## ALOX15 (Arachidonate 15-lipoxygenase), Macaca fascicularis

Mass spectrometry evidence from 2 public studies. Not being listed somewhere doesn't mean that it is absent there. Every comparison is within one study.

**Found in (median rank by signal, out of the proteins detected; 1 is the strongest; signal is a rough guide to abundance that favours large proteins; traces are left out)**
* spinal cord: no. 610 of 5200 (1 study)
* liver: no. 1800 of 4300 (1 study)
* cerebral cortex: no. 3200 of 5300 (1 study)